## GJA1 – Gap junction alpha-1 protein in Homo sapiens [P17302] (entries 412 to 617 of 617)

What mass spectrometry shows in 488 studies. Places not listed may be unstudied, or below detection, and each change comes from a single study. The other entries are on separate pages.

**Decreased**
  HA-tagged Orf9b expression vs mock, in wild-type cells [human HEK293 cells grown on galactose medium]: quantified only in WT mock (n=4)
  COX6B1 knockout vs wild type [human HEK293 cells]: 4.1x (n=3)
  ATP5F1B knockout vs wild type [human HEK293 cells]: 2.2x (n=3)
  SDHA knockout vs control [human HEK293 cells]: 2.3x (n=3)
  chronic heat stress 39 °C for 1 day vs 37 °C, Hsp90β knockout [human HEK293T cells]: 1.7x (n=3)
  chronic heat stress 39 °C for 4 days vs 37 °C, Hsp90β knockout [human HEK293T cells]: 1.7x (n=3)
  TSPAN2 overexpression vs CD63 overexpression [extracellular vesicles from human HEK-293T cells]: 1.6x (n=3)
  NDUFA8 knockout vs wild type [human HEK293T cells]: 4x (n=3)
  TIMMDC1 knockout vs wild type [human HEK293T cells]: 1.6x (n=3)
  cysteine-free medium vs complete medium (24 h) [human HEK293T cells]: 1.5x (n=4)
  day 12 of hepatogenic differentiation vs day 0 undifferentiated [human induced pluripotent stem cells undergoing hepatogenic differentiation]: 2.5x (n=4)
  day 12 of HC3X differentiation vs day 0 undifferentiated [human induced pluripotent stem cells undergoing hepatogenic differentiation]: 19x (n=4)
  day 20 of HC3X differentiation vs day 0 undifferentiated [human induced pluripotent stem cells undergoing hepatogenic differentiation]: 18x (n=4)
  testosterone, follistatin and myokine cocktail combined vs untreated [human embryonic stem cell-derived skeletal muscle myotubes (GENEA016 line) differentiated in culture]: 1.9x (n=3)
  HCMV infection (48 h) vs mock, in wild-type cells [human HFF-1 foreskin fibroblasts]: 4.5x (n=4)
  HCMV infection (72 h) vs mock, in wild-type cells [human HFF-1 foreskin fibroblasts]: 3.2x (n=4)
  HCMV infection (48 h) vs mock, in ZAP knockout cells [human HFF-1 foreskin fibroblasts]: 3.6x (n=4)
  HCMV infection (72 h) vs mock, in ZAP knockout cells [human HFF-1 foreskin fibroblasts]: 4.7x (n=4)
  narciclasine (24 h) vs DMSO [human HMC3 microglial cells]: 3.7x (n=3)
  interferon gamma vs untreated [cultured human umbilical vein endothelial cells]: 2.2x (n=3)
  Inflachromene (5 days) vs untreated [proliferative early-passage human IMR90 lung fibroblasts]: 2.1x (n=3)
  hydrogen peroxide (2 h, lysed 24 h later) vs untreated [proliferative early-passage human IMR90 lung fibroblasts]: 1.7x (n=3)
  induced hepatocytes vs iPSCs, both control [induced hepatocytes differentiated from human iPSCs in culture vs human induced pluripotent stem cells]: 9.3x (n=5)
  Ngn2-induced neurons (18 days) vs hiPSCs [human hiPSC-derived Ngn2-induced neurons vs human hiPSCs]: 8.5x (n=2)
  differentiation time point 10 vs time point 1 [human iPSC-derived NGN2-induced glutamatergic neurons]: 3.1x (n=2)
  day 1 vs day 0 of neuronal differentiation [H9 human embryonic stem cells differentiating into induced neurons by NGN2 induction]: 5x (n=2)
  day 2 vs day 0 of neuronal differentiation [H9 human embryonic stem cells differentiating into induced neurons by NGN2 induction]: 9.4x (n=2)
  day 4 vs day 0 of neuronal differentiation [H9 human embryonic stem cells differentiating into induced neurons by NGN2 induction]: 7.8x (n=2)
  day 6 vs day 0 of neuronal differentiation [H9 human embryonic stem cells differentiating into induced neurons by NGN2 induction]: 8.6x (n=2); this study has 3 more such comparisons
  9 days of differentiation vs undifferentiated iPSCs [human iPSC-derived NGN2-induced glial-free excitatory neurons (igNeurons) differentiated from iPSCs]: 9.8x (n=3)
  day 7 of neuronal induction vs undifferentiated iPSCs [human iPSC-derived cells carrying doxycycline-inducible NGN2, cultured feeder-free]: 14x (n=3)
  day 14 of neuronal induction vs undifferentiated iPSCs [human iPSC-derived cells carrying doxycycline-inducible NGN2, cultured feeder-free]: 14x (n=3)
  ML792 (400 nM, 48 h) vs DMSO vehicle [human ChiPS4 induced pluripotent stem cells]: 2.1x (n=4)
  aneurysm tissue without thrombus vs control aorta [infrarenal abdominal aorta tissue from human adults]: 20x (n=5)
  JC polyomavirus infection (day 28) vs mock infection [small extracellular vesicles from the supernatant of human iPSC-derived astrocytes]: 2.5x (n=4)
  TNFα and IL-1β stimulation (14 days) vs unstimulated [small extracellular vesicles from the supernatant of human iPSC-derived astrocytes]: 8.1x (n=5)
  day 60 vs day 5 of maturation, wild type [human iPSC-derived cardiomyocytes]: 9.1x (n=3)
  day 60 vs day 5 of maturation, cTnC D65A mutant [human iPSC-derived cardiomyocytes]: 3.2x (n=3)
  day 17 of differentiation vs day 0 [human induced pluripotent stem cells differentiated into keratinocytes in culture]: 12x (n=5)
  day 3 of neuronal differentiation vs undifferentiated iPSCs [human KOLF2.1J iPSCs differentiated into neurons in culture]: 6.3x (n=5)
  day 7 of neuronal differentiation vs undifferentiated iPSCs [human KOLF2.1J iPSCs differentiated into neurons in culture]: 46x (n=5)
  day 10 of neuronal differentiation vs undifferentiated iPSCs [human KOLF2.1J iPSCs differentiated into neurons in culture]: 42x (n=5)
  day 14 of neuronal differentiation vs undifferentiated iPSCs [human KOLF2.1J iPSCs differentiated into neurons in culture]: 55x (n=5); this study has 2 more such comparisons
  day 1 vs day 0 of doxycycline-induced NGN3 differentiation [human NGN3-inducible iPSC-derived neurons (NGN3m line) differentiated in culture]: 2.3x (n=3)
  day 3 vs day 0 of doxycycline-induced NGN3 differentiation [human NGN3-inducible iPSC-derived neurons (NGN3m line) differentiated in culture]: 8.5x (n=3)
  day 5 vs day 0 of doxycycline-induced NGN3 differentiation [human NGN3-inducible iPSC-derived neurons (NGN3m line) differentiated in culture]: 13x (n=3)
  day 21 of differentiation vs day 0 iPSCs [human Ff-I01 iPSCs differentiated into hepatocyte-like cells in 2D culture]: 1.8x (n=3)
  CL1-5 cell line vs CL1-0 cell line [membrane proteins from human lung adenocarcinoma cell lines]: quantified only in CL1-0 (n=3)
  25% cell-free amniotic fluid vs serum-free medium alone [human LX2 hepatic stellate cells]: 1.8x (n=3)
  TR-57 (150 nM, 48 h) vs DMSO vehicle [human MDA-MB-231 triple-negative breast cancer cells]: 1.6x (n=11)
  formalin-fixed paraffin-embedded vs fresh frozen preservation [WHO grade I meningioma tumour tissue from patients]: 3.1x (n=8)
  differentiation time point 10 vs time point 1 [human iPSC-derived patterned motor neurons]: 4.2x (n=2)
  day 10 vs day 1 of differentiation, without IGF1 [primary human myotubes differentiated in culture from skeletal muscle myoblasts in serum-free medium]: 3.6x (n=4)
  day 10 vs day 1 of differentiation, with IGF1 [primary human myotubes differentiated in culture from skeletal muscle myoblasts in serum-free medium]: 8.2x (n=4)
  IFN-γ (24 h) vs no IFN-γ, both with negative control siRNA [human NCI-H1944 lung adenocarcinoma cells]: 1.4x (n=3)
  IFN-γ (48 h) vs no IFN-γ, both with negative control siRNA [human NCI-H1944 lung adenocarcinoma cells]: 1.5x (n=3)
  IFN-γ (24 h) vs no IFN-γ, both with PTP4A1 siRNA [human NCI-H1944 lung adenocarcinoma cells]: 1.4x (n=3)
  day 21 neural stem cells vs day 0 iPSCs [3D neural stem cell spheroids derived from human SBAD2 iPSCs by neural induction vs human SBAD2 induced pluripotent stem cells]: 5.6x (n=5)
  day 59 duct-like organoids vs day 13 pancreatic progenitors [pancreatic cells differentiated in vitro from human embryonic stem cell line HUES8]: 1.7x (n=3)
  5 uM brequinar (24 h) vs DMSO [human PaTu-8988T pancreatic cancer cells]: 1.4x (n=3)
  compound T (48 h) vs DMSO [human PC3 cells]: 1.5x (n=3)
  STAU1 knockdown vs control [human RD embryonal rhabdomyosarcoma cells]: 2.7x (n=3)
  12 h after enzymatic dissociation vs undissociated monolayer [human induced pluripotent stem cell-derived retinal pigment epithelium monolayers]: 2.2x (n=3)
  48 h after enzymatic dissociation vs undissociated monolayer [human induced pluripotent stem cell-derived retinal pigment epithelium monolayers]: 2.4x (n=3)
  HFrEF with right ventricular dysfunction vs non-failing donor hearts [right ventricular myocardium of human hearts]: 1.8x (n=10)
  enlarged cells vs contact-inhibited cells, both in palbociclib for 6 days [human RPE1 cells arrested in G1 with palbociclib]: 3.4x (n=3)
  500 nM decitabine vs untreated [human SKOV3-IP1 ovarian cancer cells]: quantified only in control (n=3)
  1 day vs 0 min of differentiation [human pluripotent stem cells differentiating into cerebral organoids]: 1.3x (n=4)
  GPX1 shRNA knockdown vs non-targeting control shRNA [human T-5H-FC#1 myxoid liposarcoma model cells transduced with lentiviral shRNA, grown as adherent monolayer cultures]: 1.7x (n=3)
  day 60 vs day 40 [intact dorsal forebrain-enriched telencephalic organoids grown from human H9 embryonic stem cells]: 3.8x (n=3)
  day 90 vs day 60 [intact dorsal forebrain-enriched telencephalic organoids grown from human H9 embryonic stem cells]: 1.4x (n=3)
  temozolomide for 3 days vs untreated [human U251 glioblastoma cells under continuous temozolomide treatment]: 2x (n=5)
  temozolomide for 6 days vs untreated [human U251 glioblastoma cells under continuous temozolomide treatment]: 2.8x (n=5)
  Nutlin-3a (24 h) vs DMSO, in parental cells [human U2OS osteosarcoma cells]: 1.7x (n=10)
  Nutlin-3a (24 h) vs DMSO, in RFX7 knock-out cells [human U2OS osteosarcoma cells]: 2.4x (n=10)
  laminar vs oscillatory shear stress [human umbilical vein endothelial cells (HUVEC) cultured under flow or static conditions]: 2x (n=4)
  RAD23B siRNA vs non-targeting control siRNA, in etoposide-induced senescent cells [human WI-38 fibroblasts made senescent by etoposide treatment]: 1.6x (n=4)
  miR-141 overexpression vs scrambled control [human WPMY-1 prostate stromal cells]: 2.2x (n=3)

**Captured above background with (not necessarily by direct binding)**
  HA-SARS-CoV-2 ORF3 pull-down vs control pull-down [anti-HA pull-downs from human A549 cells expressing HA-tagged viral proteins]: 4.3x (n=4)
  wild-type KRAS PhastID pull-down vs no-bait control [PhastID proximity-labeling streptavidin pull-downs from human A549 cells]: quantified only in KRAS WT bait (n=3)
  KRAS G12C PhastID pull-down vs no-bait control [PhastID proximity-labeling streptavidin pull-downs from human A549 cells]: quantified only in KRAS G12C bait (n=3)
  KRAS G12D PhastID pull-down vs no-bait control [PhastID proximity-labeling streptavidin pull-downs from human A549 cells]: quantified only in KRAS G12D bait (n=3)
  KRAS G12V PhastID pull-down vs no-bait control [PhastID proximity-labeling streptavidin pull-downs from human A549 cells]: quantified only in KRAS G12V bait (n=3)
  CD9-TurboID vs cytosolic TurboID, 30 min biotin [streptavidin pull-downs of biotinylated proteins from CD9-knockout human A549 lung epithelial cells]: quantified only in CD9 uninfected 30 min (n=3)
  CD9-TurboID vs cytosolic TurboID, 60 min biotin [streptavidin pull-downs of biotinylated proteins from CD9-knockout human A549 lung epithelial cells]: quantified only in CD9 uninfected 60 min (n=3)
  CD9-TurboID vs cytosolic TurboID, 240 min biotin [streptavidin pull-downs of biotinylated proteins from CD9-knockout human A549 lung epithelial cells]: quantified only in CD9 uninfected 240 min (n=3)
  anti-SND1 pull-down vs IgG, uninfected cells [co-immunoprecipitations from human A549-ACE2 cells]: 2.5x (n=2)
  anti-SND1 pull-down vs IgG, SARS-CoV-2 infected cells [co-immunoprecipitations from human A549-ACE2 cells]: 3.8x (n=2)
  CLN3-HA pull-down in complete medium vs control pull-down [anti-HA immunoprecipitates from human ARPE19 cells with doxycycline-inducible CLN3-HA]: quantified only in CLN3 basal (n=3)
  V5-CT45 pull-down vs V5 alone [anti-V5 pull-downs from human COV318 ovarian cancer cells]: quantified only in COV318 V5-CT45 (n=3)
  Kir2.1 Δ314-315 mutant BioID vs transmembrane control BioID [BirA*-FLAG bait BioID streptavidin pull-downs from human Flp-In T-REx 293 cells]: quantified only in Kir2.1 mutant (n=3)
  wild-type HA-N-MYC pull-down vs control pull-down [anti-HA pull-downs from human HEK293 cells]: 4.2x (n=2)
  P44L HA-N-MYC pull-down vs control pull-down [anti-HA pull-downs from human HEK293 cells]: 3.9x (n=2)
  RNPS1 RRM-TurboID vs NLS-TurboID control [streptavidin pull-downs of biotinylated proteins from human HEK293 Flp-In T-REx cells expressing FLAG-TurboID constructs]: 3.5x (n=4)
  SLC6A8 wild-type pull-down vs GFP alone [Strep-Tactin pull-downs from human HEK293 Jump-In cells expressing Strep-HA tagged bait]: quantified only in SLC6A8 WT (n=2)
  EGFP-MAST1 truncation mast27 pull-down vs EGFP alone [GFP-Trap pull-downs from human HEK293 cells overexpressing EGFP-tagged constructs]: quantified only in MAST1 trunc 27 (n=3)
  EGFP-MAST1 truncation mast116 pull-down vs EGFP alone [GFP-Trap pull-downs from human HEK293 cells overexpressing EGFP-tagged constructs]: quantified only in MAST1 trunc 116 (n=3)
  EGFP-MAST1 truncation mast168 pull-down vs EGFP alone [GFP-Trap pull-downs from human HEK293 cells overexpressing EGFP-tagged constructs]: quantified only in MAST1 trunc 168 (n=3)
  FAM134B BiCAP pull-down vs control vector pull-down [anti-GFP BiCAP pull-downs from human HEK293T cells co-expressing V1 and V2 constructs]: quantified only in FAM134B (n=3)
  FAM134B BiCAP pull-down vs control vector pull-down, both with Torin 1 [anti-GFP BiCAP pull-downs from human HEK293T cells co-expressing V1 and V2 constructs]: quantified only in FAM134B Torin (n=3)
  FLAG-USP19 pull-down vs FLAG-MXRA8 pull-down [anti-FLAG pull-downs from human HEK293T cells]: 4.6x (n=4)
  anti-AAK1 IP from wild-type vs AAK1 knockout cells [anti-AAK1 immunoprecipitates from human hTERT RPE1 cells]: 7.6x (n=4)
  mEGFP-SEC22B pull-down vs mEGFP alone pull-down [GFP-Trap pull-downs from lentivirally transduced human HUVECs]: 11x (n=3)
  wild-type VE-cadherin-GFP pull-down vs GFP alone [anti-GFP pull-downs from lentivirally transduced human umbilical vein endothelial cells (HUVECs)]: 7x (n=3)
  anti-G9a pull-down vs control IgG pull-down [immunoprecipitates from human induced pluripotent stem cells]: quantified only in G9a IP (n=3, technical repeats)
  MFN2 pull-down vs IgG control pull-down, in wild-type cells [anti-MFN2 immunoprecipitations from human MShef11 embryonic stem cells vs anti-IgG control immunoprecipitations from human MShef11 embryonic stem cells]: 2.7x (n=3)
  anti-BOLL pull-down vs IgG control pull-down [immunoprecipitates from oocyte-like cells differentiated from human H9 embryonic stem cells with BMP4 and BOLL overexpression]: quantified only in anti-BOLL (n=2)
  endocytosed biotinylated capture vs control capture, hypoxia [streptavidin pull-downs from patient-derived glioblastoma culture U3047MG]: 15x (n=3)
  endocytosed biotinylated capture vs control capture, hypoxia [streptavidin pull-downs from patient-derived glioblastoma culture U3017MG]: 5.8x (n=3)
  MCL1 pull-down vs control IgG, in control siRNA cells [immunoprecipitates from human U2OS cells]: quantified only in MCL1 IP, control siRNA (n=3)
  MCL1 pull-down vs control IgG, in HUWE1 siRNA cells [immunoprecipitates from human U2OS cells]: quantified only in MCL1 IP, HUWE1 knockdown (n=3)
  endocytosed biotinylated capture vs control capture, normoxia [streptavidin pull-downs from human U87MG glioma cells]: 5.2x (n=3)
  endocytosed biotinylated capture vs control capture, hypoxia [streptavidin pull-downs from human U87MG glioma cells]: 6.5x (n=3)

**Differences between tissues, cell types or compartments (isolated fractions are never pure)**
  density fraction 4 (endo-lysosomal-enriched EVs) vs fraction 1 (plasma membrane-enriched EVs) [extracellular vesicles isolated by density gradient from postmortem brain tissue of individuals with Alzheimer's disease]: 2x higher (n=8)
  density fraction 8 vs fraction 1 [extracellular vesicles isolated by density gradient from postmortem brain tissue of individuals with Alzheimer's disease]: 1.7x higher (n=5)
  cancer-associated fibroblasts vs cancer cell lines [Homo sapiens]: 7.3x higher (n=3)
  P1 subpopulation vs unfractionated bulk sEVs [Homo sapiens cardiac progenitor cells extracellular vesicles]: 3.1x higher (n=4)
  P3 subpopulation vs unfractionated bulk sEVs [Homo sapiens cardiac progenitor cells extracellular vesicles]: 4.8x lower (n=4)
  P1 vs P2 subpopulation [small extracellular vesicles from human cardiac progenitor cell cultures, SEC-separated]: 3.1x higher (n=4)
  P3 vs P2 subpopulation [small extracellular vesicles from human cardiac progenitor cell cultures, SEC-separated]: 5.2x lower (n=4)
  embryonic stem cells vs foreskin fibroblasts [Homo sapiens]: 5.7x higher (n=3)
  fibroblasts vs embryonic stem cells [Homo sapiens]: 5.5x lower (n=3)
  fibroblasts vs iPSCs [Homo sapiens]: 2.2x lower (n=3)
  foreskin fibroblasts vs H9 embryonic stem cells [Homo sapiens]: 1.5x lower (n=3)
  foreskin fibroblasts vs HS980 embryonic stem cells [Homo sapiens]: 2x lower (n=3)
  nuclear vs cytoplasmic fraction, mock-infected [Homo sapiens foreskin fibroblasts]: 11x higher (n=3)
  immortalized HCMEC/D3 cells vs primary HBMVEC [Homo sapiens]: 1.5x lower (n=3)
  microsomes vs cell lysate [human HEK293T cells expressing cleavable epitope-tagged REEP5]: 2.2x higher (n=3)
  hepatic stellate cells vs hepatocytes [Homo sapiens]: quantified only in Stellate cells (n=3)
  HepG2 cells vs PH5CH hepatocytes [Homo sapiens]: quantified only in PH5CH (n=3)
  HT-29 cells vs iPSCs [Homo sapiens]: 8.9x lower (n=3)
  HUVECs vs iPSCs [Homo sapiens]: 1.6x lower (n=3)
  hiPS cells vs HEK293 cells, both carrying inducible KRAB-dCas9 [Homo sapiens]: 27x higher (n=3)
  MoVes vs small EVs [extracellular vesicles from human MDA-MB-231 breast cancer cells]: 3.4x higher (n=3)
  extracellular vesicle fraction vs soluble factor fraction [serum-free conditioned medium of human MRC5 lung fibroblasts]: quantified only in EV fraction (n=5)
  nucleus vs cytosol [human neural stem cells]: 2.8x higher (n=4)
  large EVs vs small EVs, both from non-demented controls [Homo sapiens prefrontal cortex]: 2.2x higher (n=3, technical repeats)
  RKO cells vs iPSCs [Homo sapiens]: 15x lower (n=3)
  subacromial bursa vs supraspinatus tendon [Homo sapiens]: 2.7x lower (n=7)
  extracellular vesicles vs whole cell lysate [Homo sapiens trophectoderm stem cells]: 9.2x higher (n=6)
  white matter vs cortex in control brain [laser-microdissected formalin-fixed post-mortem human brain tissue]: 4.2x lower (n=3)

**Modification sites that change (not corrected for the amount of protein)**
  K128 ubiquitylation (GlyGly on lysine) (P17302): atrial fibrillation vs sinus rhythm [left atrial appendage tissue of patients undergoing cardiac valve surgery]: 2.3x higher (n=3)
  K133 ubiquitylation (GlyGly on lysine) (P17302): atrial fibrillation vs sinus rhythm [left atrial appendage tissue of patients undergoing cardiac valve surgery]: 7.6x higher (n=3)
  K134 ubiquitylation (GlyGly on lysine) (P17302): atrial fibrillation vs sinus rhythm [left atrial appendage tissue of patients undergoing cardiac valve surgery]: 16x higher (n=3)
  K136 ubiquitylation (GlyGly on lysine) (P17302): atrial fibrillation vs sinus rhythm [left atrial appendage tissue of patients undergoing cardiac valve surgery]: 3.1x higher (n=3)
  K136 ubiquitination (GlyGly-lysine) (P17302): TRAF7 knockdown vs GFP shRNA control [human meningeal cells derived from primary cells, cultured in vitro]: 2.8x lower (n=3)
  K243 ubiquitination (GlyGly-Lys) (P17302): SARS-CoV-2 infection (24 h) vs mock [human A549-ACE2 cells]: 2.6x higher (n=4)
  K243 ubiquitylation (GlyGly on lysine) (P17302): atrial fibrillation vs sinus rhythm [left atrial appendage tissue of patients undergoing cardiac valve surgery]: 1.8x higher (n=3)
  K243 ubiquitination (GlyGly-lysine) (P17302): TRAF7 knockdown vs GFP shRNA control [human meningeal cells derived from primary cells, cultured in vitro]: 2.3x lower (n=3)
  K243 ubiquitination (diGly remnant on lysine) (P17302): CCNF knockout vs wild type [human SH-SY5Y cells]: 1.5x higher (n=4)
  K258 ubiquitination (GlyGly-Lys) (P17302): SARS-CoV-2 infection (24 h) vs mock [human A549-ACE2 cells]: 3x higher (n=4)
  K258 ubiquitylation (GlyGly on lysine) (P17302): atrial fibrillation vs sinus rhythm [left atrial appendage tissue of patients undergoing cardiac valve surgery]: 1.8x higher (n=3)
  K258 ubiquitination (GlyGly-lysine) (P17302): TRAF7 knockdown vs GFP shRNA control [human meningeal cells derived from primary cells, cultured in vitro]: 3x lower (n=3)
  K264 ubiquitination (GlyGly-lysine) (P17302): TRAF7 knockdown vs GFP shRNA control [human meningeal cells derived from primary cells, cultured in vitro]: 2.8x lower (n=3)
  K346 ubiquitylation (GlyGly on lysine) (P17302): atrial fibrillation vs sinus rhythm [left atrial appendage tissue of patients undergoing cardiac valve surgery]: 1.6x higher (n=3)
  K9 ubiquitylation (GlyGly on lysine) (P17302): atrial fibrillation vs sinus rhythm [left atrial appendage tissue of patients undergoing cardiac valve surgery]: 1.5x higher (n=3)
  S251 phosphorylation (P17302): 10% serum (10 min) vs untreated [human cardiac myocytes (HCM) in culture]: 1.9x higher (n=4)
  S251 and/or S255 phosphorylation (P17302): CT45 siRNA vs control siRNA, untreated [human 59M ovarian cancer cells]: 3.1x higher (n=4)
  S255 phosphorylation (P17302): 10% serum (10 min) vs untreated [human cardiac myocytes (HCM) in culture]: 2x higher (n=4)
  S255 phosphorylation (P17302): 10% serum (10 min) vs untreated [human HaCaT cells]: 2x higher (n=4)
  S255 phosphorylation (P17302): advanced heart failure vs non-failing control [left ventricle myocardium of adult humans]: 3x lower (n=8)
  S255 phosphorylation (P17302): calcium ionophore-derived EVs (30 min) vs PBS [human HMEC-1 microvascular endothelial cells]: 1.5x higher (n=3)
  S255 phosphorylation (P17302): 10% serum (10 min) vs untreated [human ML-1 cells]: 2.3x higher (n=4)
  S255 phosphorylation (P17302): cisplatin for 24 h vs untreated, V5 control cells [human OVCAR5 ovarian cancer cells]: 2.3x lower (n=4)
  S262 phosphorylation (P17302): advanced heart failure vs non-failing control [left ventricle myocardium of adult humans]: 2.2x lower (n=8)
  S279 phosphorylation (P17302): 10% serum (10 min) vs untreated [human cardiac myocytes (HCM) in culture]: 74x lower (n=4)
  S297 phosphorylation (P17302): 10% serum (10 min) vs untreated [human cardiac myocytes (HCM) in culture]: 2.4x lower (n=4)
  S306 phosphorylation (P17302): advanced heart failure vs non-failing control [left ventricle myocardium of adult humans]: 2.3x lower (n=8)
  S306 phosphorylation (P17302): PIM3 overexpression vs control [human liver cancer cells]: 2.4x higher (n=3)
  S306 phosphorylation (P17302): DYRK1A(WT)-SFB overexpression vs parental [human RPE-1 retinal pigment epithelial cells]: 1.7x higher (n=4)
  S306 phosphorylation (P17302): kinase-dead DYRK1A(K188R)-SFB vs wild-type DYRK1A-SFB overexpression [human RPE-1 retinal pigment epithelial cells]: 1.8x lower (n=4)
  S306 phosphorylation (P17302): 8 days vs 0 min of differentiation [human pluripotent stem cells differentiating into cerebral organoids]: 2.4x higher (n=4)
  S314 phosphorylation (P17302): DYRK1B-SFB overexpression (doxycycline, 36 h) vs DYRK1B control line [human RPE1 epithelial cells]: 1.9x lower (n=2)
  S314 phosphorylation (P17302): kinase-dead DYRK1A(K188R)-SFB vs wild-type DYRK1A-SFB overexpression [human RPE-1 retinal pigment epithelial cells]: 1.4x lower (n=4)
  S325 phosphorylation (P17302): advanced heart failure vs non-failing control [left ventricle myocardium of adult humans]: 2.1x lower (n=8)
  S325 phosphorylation (P17302): monkeypox virus infection (24 h) vs mock [human foreskin fibroblast HFF-1 cells]: 2.5x lower (n=5)
  S325 phosphorylation (P17302): 10% serum (10 min) vs untreated [human ML-1 cells]: 79x higher (n=4)
  S328 phosphorylation (P17302): monkeypox virus infection (24 h) vs mock [human foreskin fibroblast HFF-1 cells]: 2x lower (n=5)
  S328 phosphorylation (P17302): 8 days vs 0 min of differentiation [human pluripotent stem cells differentiating into cerebral organoids]: 1.6x higher (n=4)
  S344 phosphorylation (P17302): HBSS starvation (1 h) vs fed DMEM [human A549 cells]: 2.5x higher (n=6)
  S344 phosphorylation (P17302): 10% serum (10 min) vs untreated [human cardiac myocytes (HCM) in culture]: 5.1x lower (n=4)
  S364 phosphorylation (P17302): CT45 siRNA vs control siRNA, untreated [human 59M ovarian cancer cells]: 2.7x higher (n=4)
  S364 phosphorylation (P17302): CT45 siRNA vs control siRNA, carboplatin [human 59M ovarian cancer cells]: 2.4x higher (n=4)
  S364 phosphorylation (P17302): advanced heart failure vs non-failing control [left ventricle myocardium of adult humans]: 1.8x lower (n=8)
  S364 phosphorylation (P17302): monkeypox virus infection (24 h) vs mock [human foreskin fibroblast HFF-1 cells]: 2.5x lower (n=5)
  S364 phosphorylation (P17302): 10 µM L41 (72 h) vs untreated [human U251 glioblastoma cells]: 6.5x lower (n=4)
  S365 phosphorylation (P17302): CT45 siRNA vs control siRNA, untreated [human 59M ovarian cancer cells]: 2.7x higher (n=4)
  S365 phosphorylation (P17302): CT45 siRNA vs control siRNA, carboplatin [human 59M ovarian cancer cells]: 2.4x higher (n=4)
  S365 phosphorylation (P17302): advanced heart failure vs non-failing control [left ventricle myocardium of adult humans]: 5.3x lower (n=8)
  S365 phosphorylation (P17302): monkeypox virus infection (24 h) vs mock [human foreskin fibroblast HFF-1 cells]: 2.6x lower (n=5)
  S365 phosphorylation (P17302): 2 µM rosiglitazone vs solvent control [differentiated human SGBS adipocytes at day 12]: 2.5x lower (n=4)
  S365 phosphorylation (P17302): 10 µM L41 (72 h) vs untreated [human U251 glioblastoma cells]: 6.5x lower (n=4)
  S368 phosphorylation (P17302): CT45 siRNA vs control siRNA, untreated [human 59M ovarian cancer cells]: 3x higher (n=4)
  S368 phosphorylation (P17302): CT45 siRNA vs control siRNA, carboplatin [human 59M ovarian cancer cells]: 2.4x higher (n=4)
  S368 phosphorylation (P17302): advanced heart failure vs non-failing control [left ventricle myocardium of adult humans]: 2.2x lower (n=8)
  S368 phosphorylation (P17302): monkeypox virus infection (24 h) vs mock [human foreskin fibroblast HFF-1 cells]: 3.4x lower (n=5)
  S368 phosphorylation (P17302): 10% serum (10 min) vs untreated [human ML-1 cells]: 3.8x lower (n=4)
  S369 phosphorylation (P17302): CT45 siRNA vs control siRNA, untreated [human 59M ovarian cancer cells]: 2.3x higher (n=4)
  S369 phosphorylation (P17302): CT45 siRNA vs control siRNA, carboplatin [human 59M ovarian cancer cells]: 3.6x higher (n=4)
  S369 phosphorylation (P17302): advanced heart failure vs non-failing control [left ventricle myocardium of adult humans]: 3.1x lower (n=8)
  S369 phosphorylation (P17302): 10% serum (10 min) vs untreated [human ML-1 cells]: 3.8x lower (n=4)
  S372 and/or S373 phosphorylation (P17302): CT45 siRNA vs control siRNA, untreated [human 59M ovarian cancer cells]: 2.4x higher (n=4)
  T275 phosphorylation (P17302): 10% serum (10 min) vs untreated [human cardiac myocytes (HCM) in culture]: 1.6x lower (n=4)
  T275 phosphorylation (P17302): 10% serum (10 min) vs untreated [human ML-1 cells]: 1.7x lower (n=4)
  Y313 phosphorylation (P17302): DYRK1A(WT)-SFB overexpression vs parental [human RPE-1 retinal pigment epithelial cells]: 2x higher (n=4)
  Y313 phosphorylation (P17302): kinase-dead DYRK1A(K188R)-SFB vs wild-type DYRK1A-SFB overexpression [human RPE-1 retinal pigment epithelial cells]: 2.1x lower (n=4)